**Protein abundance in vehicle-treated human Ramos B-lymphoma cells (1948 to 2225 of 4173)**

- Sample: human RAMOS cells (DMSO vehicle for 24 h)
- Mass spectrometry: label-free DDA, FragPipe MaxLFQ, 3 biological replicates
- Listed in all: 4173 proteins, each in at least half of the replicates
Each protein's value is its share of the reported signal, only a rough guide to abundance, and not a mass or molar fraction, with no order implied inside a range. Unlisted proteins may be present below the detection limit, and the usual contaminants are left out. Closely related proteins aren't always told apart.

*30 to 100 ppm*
AAMP (Angio-associated migratory cell protein); AARSD1 (Alanyl-tRNA editing protein Aarsd1); ABI1 (Abl interactor 1); ACAP2 (Arf-GAP with coiled-coil, ANK repeat and PH domain-containing protein 2); ACBD3 (Golgi resident protein GCP60); ACOT7 (Cytosolic acyl coenzyme A thioester hydrolase); ACSL1 (Long-chain-fatty-acid--CoA ligase 1); ACSS1 (Acetyl-coenzyme A synthetase 2-like, mitochondrial); ALDH3A2 (Aldehyde dehydrogenase family 3 member A2); AMPD2 (AMP deaminase 2); ANAPC7 (Anaphase-promoting complex subunit 7); APOL2 (Apolipoprotein L2); ARHGAP1 (Rho GTPase-activating protein 1); ARHGEF6 (Rho guanine nucleotide exchange factor 6); ARID1B (AT-rich interactive domain-containing protein 1B); ARMC10 (Armadillo repeat-containing protein 10); ARMC6 (Armadillo repeat-containing protein 6); ARMT1 (Damage-control phosphatase ARMT1); ASF1B (Histone chaperone ASF1B); ATG5 (Autophagy protein 5); ATL3 (Atlastin-3); ATP6AP1 (V-type proton ATPase subunit S1); ATP6V0A1 (V-type proton ATPase 116 kDa subunit a 1); AUP1 (Lipid droplet-regulating VLDL assembly factor AUP1); BAG2 (BAG family molecular chaperone regulator 2); BDH1 (D-beta-hydroxybutyrate dehydrogenase, mitochondrial).
BRD2 (Bromodomain-containing protein 2); BTK (Tyrosine-protein kinase BTK); CAPNS1 (Calpain small subunit 1); CAST (Calpastatin); CCDC43 (Coiled-coil domain-containing protein 43); CCDC6 (Coiled-coil domain-containing protein 6); CD2BP2 (CD2 antigen cytoplasmic tail-binding protein 2); CD40 (Tumor necrosis factor receptor superfamily member 5); CDK12 (Cyclin-dependent kinase 12); CDK2 (Cyclin-dependent kinase 2); CDK6 (Cyclin-dependent kinase 6); CERS2 (Ceramide synthase 2); CFAP20 (Cilia- and flagella-associated protein 20); CFDP1 (Craniofacial development protein 1); CHMP2B (Charged multivesicular body protein 2b); CHMP7 (Charged multivesicular body protein 7); CLASP1 (CLIP-associating protein 1); CLPTM1L (Lipid scramblase CLPTM1L); COIL (Coilin); CPD (Carboxypeptidase D); CPSF1 (Cleavage and polyadenylation specificity factor subunit 1); CPSF2 (Cleavage and polyadenylation specificity factor subunit 2); CTNNBL1 (Beta-catenin-like protein 1); CTPS2 (CTP synthase 2); CUL2 (Cullin-2); CWF19L1 (CWF19-like protein 1).
DCPS (m7GpppX diphosphatase); DDX24 (ATP-dependent RNA helicase DDX24); DENND4A (C-myc promoter-binding protein); DERL1 (Derlin-1); DHFR (Dihydrofolate reductase); DHX38 (Pre-mRNA-splicing factor ATP-dependent RNA helicase PRP16); DIPK2A (Divergent protein kinase domain 2A); DNAJC11 (DnaJ homolog subfamily C member 11); DOCK8 (Dedicator of cytokinesis protein 8); DPM1 (Dolichol-phosphate mannosyltransferase subunit 1); EFL1 (Elongation factor-like GTPase 1); EIF2AK2 (Interferon-induced, double-stranded RNA-activated protein kinase); EIF2D (Eukaryotic translation initiation factor 2D); EIF4E2 (Eukaryotic translation initiation factor 4E type 2); ENOPH1 (Enolase-phosphatase E1); EPB41 (Protein 4.1); ETNK1 (Ethanolamine kinase 1); EXOSC4 (Exosome complex component RRP41); EXOSC9 (Exosome complex component RRP45); FAHD2A (Oxaloacetate tautomerase FAHD2A, mitochondrial); FKBP2 (Peptidyl-prolyl cis-trans isomerase FKBP2); FKBP8 (Peptidyl-prolyl cis-trans isomerase FKBP8); FLNB (Filamin-B); FLOT2 (Flotillin-2); FOXRED1 (FAD-dependent oxidoreductase domain-containing protein 1); FXR2 (RNA-binding protein FXR2).
GCSH (Glycine cleavage system H protein, mitochondrial); GGA1 (ADP-ribosylation factor-binding protein GGA1); GNAS (Guanine nucleotide-binding protein G(s) subunit alpha isoforms short); GOLGB1 (Golgin subfamily B member 1); GON7 (EKC/KEOPS complex subunit GON7); GPATCH8 (G patch domain-containing protein 8); GPD2 (Glycerol-3-phosphate dehydrogenase, mitochondrial); GPN1 (GPN-loop GTPase 1); GRAP (GRB2-related adapter protein); GSDMD (Gasdermin-D); GTPBP1 (GTP-binding protein 1); H1-10 (Histone H1.10); HEATR3 (HEAT repeat-containing protein 3); HLA-DPB1 (HLA class II histocompatibility antigen, DP beta 1 chain); HMCES (Abasic site processing protein HMCES); HPCAL1 (Hippocalcin-like protein 1); HSD17B7 (3-keto-steroid reductase/17-beta-hydroxysteroid dehydrogenase 7); HSPA1L (Heat shock 70 kDa protein 1-like); HTT (Huntingtin); ICAM3 (Intercellular adhesion molecule 3); IL16 (Pro-interleukin-16); IPO8 (Importin-8); IPO9 (Importin-9); IVD (Isovaleryl-CoA dehydrogenase, mitochondrial); KIF13B (Kinesin-like protein KIF13B); LAS1L (Ribosomal biogenesis protein LAS1L).
LIG3 (DNA ligase 3); LRPAP1 (Alpha-2-macroglobulin receptor-associated protein); LRRC40 (Leucine-rich repeat-containing protein 40); LRWD1 (Leucine-rich repeat and WD repeat-containing protein 1); LTV1 (Protein LTV1 homolog); MAIP1 (m-AAA protease-interacting protein 1, mitochondrial); MAP2K6 (Dual specificity mitogen-activated protein kinase kinase 6); MCMBP (Mini-chromosome maintenance complex-binding protein); MCRIP1 (Mapk-regulated corepressor-interacting protein 1); MGMT (Methylated-DNA--protein-cysteine methyltransferase); MIA3 (Transport and Golgi organization protein 1 homolog); MMUT (Methylmalonyl-CoA mutase, mitochondrial); MRE11 (Double-strand break repair protein MRE11); MRPL18 (Large ribosomal subunit protein uL18m); MRPL24 (Large ribosomal subunit protein uL24m); MRPL27 (Large ribosomal subunit protein bL27m); MRPL3 (Large ribosomal subunit protein uL3m); MRPL40 (Large ribosomal subunit protein mL40); MRPL48 (Large ribosomal subunit protein mL48); MRPL49 (Large ribosomal subunit protein mL49); MRPS15 (Small ribosomal subunit protein uS15m); MRPS18B (Small ribosomal subunit protein mS40); MRPS34 (Small ribosomal subunit protein mS34); MRPS5 (Small ribosomal subunit protein uS5m); MRPS6 (Small ribosomal subunit protein bS6m); MSI2 (RNA-binding protein Musashi homolog 2).
MTX2 (Metaxin-2); MYO1D (Unconventional myosin-Id); NAA20 (N-alpha-acetyltransferase 20); NAE1 (NEDD8-activating enzyme E1 regulatory subunit); NCBP2 (Nuclear cap-binding protein subunit 2); NCDN (Neurochondrin); NCF4 (Neutrophil cytosol factor 4); NDRG3 (Protein NDRG3); NDUFAF2 (NADH dehydrogenase [ubiquinone] 1 alpha subcomplex assembly factor 2); NDUFB5 (NADH dehydrogenase [ubiquinone] 1 beta subcomplex subunit 5, mitochondrial); NDUFS4 (NADH dehydrogenase [ubiquinone] iron-sulfur protein 4, mitochondrial); NDUFV2 (NADH dehydrogenase [ubiquinone] flavoprotein 2, mitochondrial); NECAP2 (Adaptin ear-binding coat-associated protein 2); NEK9 (Serine/threonine-protein kinase Nek9); NFKB1 (Nuclear factor NF-kappa-B p105 subunit); NFS1 (Cysteine desulfurase); NKRF (NF-kappa-B-repressing factor); NMD3 (60S ribosomal export protein NMD3); NOC3L (Nucleolar complex protein 3 homolog); NOP53 (Ribosome biogenesis protein NOP53); NPLOC4 (Nuclear protein localization protein 4 homolog); NT5C (5'(3')-deoxyribonucleotidase, cytosolic type); NUDT19 (Acyl-coenzyme A diphosphatase NUDT19); NUDT9 (ADP-ribose pyrophosphatase, mitochondrial); NUP160 (Nuclear pore complex protein Nup160); NUP62 (Nuclear pore glycoprotein p62).
NUP88 (Nuclear pore complex protein Nup88); OCIAD2 (OCIA domain-containing protein 2); OGFOD1 (Prolyl 3-hydroxylase OGFOD1); OTUD6B (Deubiquitinase OTUD6B); PAIP2 (Polyadenylate-binding protein-interacting protein 2); PELP1 (Proline-, glutamic acid- and leucine-rich protein 1); PEX19 (Peroxisomal biogenesis factor 19); PGM1 (Phosphoglucomutase-1); PGM3 (Phosphoacetylglucosamine mutase); PGRMC1 (Membrane-associated progesterone receptor component 1); PHIP (PH-interacting protein); PI4K2A (Phosphatidylinositol 4-kinase type 2-alpha); PICALM (Phosphatidylinositol-binding clathrin assembly protein); PIN4 (Peptidyl-prolyl cis-trans isomerase NIMA-interacting 4); PLAA (Phospholipase A-2-activating protein); PLS1 (Plastin-1); PMVK (Phosphomevalonate kinase); POLD2 (DNA polymerase delta subunit 2); POLR1G (DNA-directed RNA polymerase I subunit RPA34); POLR2C (DNA-directed RNA polymerase II subunit RPB3); POLR2E (DNA-directed RNA polymerases I, II, and III subunit RPABC1); POLR3A (DNA-directed RNA polymerase III subunit RPC1); POU2F2 (POU domain, class 2, transcription factor 2); PPHLN1 (Periphilin-1); PPME1 (Protein phosphatase methylesterase 1); PPP1R11 (E3 ubiquitin-protein ligase PPP1R11).
PPP1R12A (Protein phosphatase 1 regulatory subunit 12A); PPP2R5A (Serine/threonine-protein phosphatase 2A 56 kDa regulatory subunit alpha isoform); PPP3CC (Serine/threonine-protein phosphatase 2B catalytic subunit gamma isoform); PRRC2A (Protein PRRC2A); PSMD5 (26S proteasome non-ATPase regulatory subunit 5); PSMG2 (Proteasome assembly chaperone 2); PUM1 (Pumilio homolog 1); PUM3 (Pumilio homolog 3); PUS1 (Pseudouridylate synthase 1 homolog); PUS7 (Pseudouridylate synthase 7 homolog); PWP2 (Periodic tryptophan protein 2 homolog); RAB3D (Ras-related protein Rab-3D); RAB3GAP2 (Rab3 GTPase-activating protein non-catalytic subunit); RAB5A (Ras-related protein Rab-5A); RAF1 (RAF proto-oncogene serine/threonine-protein kinase); RBM10 (RNA-binding protein 10); RBM15 (RNA-binding protein 15); RBM27 (RNA-binding protein 27); RBM33 (RNA-binding protein 33); REL (Proto-oncogene c-Rel); RHOG (Rho-related GTP-binding protein RhoG); RING1 (E3 ubiquitin-protein ligase RING1); RMDN1 (Regulator of microtubule dynamics protein 1); ROMO1 (Reactive oxygen species modulator 1); RPP30 (Ribonuclease P protein subunit p30); RPRD1B (Regulation of nuclear pre-mRNA domain-containing protein 1B).
RPRD2 (Regulation of nuclear pre-mRNA domain-containing protein 2); RPS6KA1 (Ribosomal protein S6 kinase alpha-1); RRP1 (Ribosomal RNA processing protein 1 homolog A); RRP7A (Ribosomal RNA-processing protein 7 homolog A); RRP9 (U3 small nucleolar RNA-interacting protein 2); RTCA (RNA 3'-terminal phosphate cyclase); SAR1B (Small COPII coat GTPase SAR1B); SARS2 (Serine--tRNA ligase, mitochondrial); SCAF11 (Protein SCAF11); SCAF8 (SR-related and CTD-associated factor 8); SCML2 (Sex comb on midleg-like protein 2); SEH1L (Nucleoporin SEH1); SEL1L (Protein sel-1 homolog 1); SF3B4 (Splicing factor 3B subunit 4); SH3BP1 (SH3 domain-binding protein 1); SKIC2 (Superkiller complex protein 2); SMARCC1 (SWI/SNF complex subunit SMARCC1); SMARCD1 (SWI/SNF-related matrix-associated actin-dependent regulator of chromatin subfamily D member 1); SMPD4 (Sphingomyelin phosphodiesterase 4); SNX27 (Sorting nexin-27); SNX5 (Sorting nexin-5); ST6GAL1 (Beta-galactoside alpha-2,6-sialyltransferase 1); STX5 (Syntaxin-5); STXBP3 (Syntaxin-binding protein 3); SUPT6H (Transcription elongation factor SPT6); SURF6 (Surfeit locus protein 6).
SYAP1 (Synapse-associated protein 1); SYNGR2 (Synaptogyrin-2); TAMM41 (Phosphatidate cytidylyltransferase, mitochondrial); TAOK3 (Serine/threonine-protein kinase TAO3); TAP2 (Antigen peptide transporter 2); TBCD (Tubulin-specific chaperone D); TBCE (Tubulin-specific chaperone E); TBRG4 (FAST kinase domain-containing protein 4); TCF3 (Transcription factor E2-alpha); TFB1M (Dimethyladenosine transferase 1, mitochondrial); TIMM29 (Mitochondrial import inner membrane translocase subunit Tim29); TLK1 (Serine/threonine-protein kinase tousled-like 1); TMED7 (Transmembrane emp24 domain-containing protein 7); TMEM214 (Transmembrane protein 214); TMEM70 (Transmembrane protein 70, mitochondrial); TMSB10 (Thymosin beta-10); TMT1A (Thiol S-methyltransferase TMT1A); TMX3 (Protein disulfide-isomerase TMX3); TOR1AIP1 (Torsin-1A-interacting protein 1); TP53BP1 (TP53-binding protein 1); TPX2 (Targeting protein for Xklp2); TRA2A (Transformer-2 protein homolog alpha); TRAPPC4 (Trafficking protein particle complex subunit 4); TRMT6 (tRNA (adenine(58)-N(1))-methyltransferase non-catalytic subunit TRM6); TSG101 (Tumor susceptibility gene 101 protein); TSR1 (Pre-rRNA-processing protein TSR1 homolog).
TSSC4 (U5 small nuclear ribonucleoprotein TSSC4); TTC9C (Tetratricopeptide repeat protein 9C); UBE2G2 (Ubiquitin-conjugating enzyme E2 G2); UBE2L6 (Ubiquitin/ISG15-conjugating enzyme E2 L6); UBR4 (E3 ubiquitin-protein ligase UBR4); UCK2 (Uridine-cytidine kinase 2); UPF3B (Regulator of nonsense transcripts 3B); UQCRH (Cytochrome b-c1 complex subunit 6, mitochondrial); USP11 (Ubiquitin carboxyl-terminal hydrolase 11); USP9X (Ubiquitin carboxyl-terminal hydrolase 9X); VAC14 (Protein VAC14 homolog); VPS13C (Intermembrane lipid transfer protein VPS13C); VWA8 (von Willebrand factor A domain-containing protein 8); WASHC5 (WASH complex subunit 5); WDHD1 (WD repeat and HMG-box DNA-binding protein 1); ZC3H4 (Zinc finger CCCH domain-containing protein 4); ZC3HC1 (Zinc finger C3HC-type protein 1); ZMYM3 (Zinc finger MYM-type protein 3).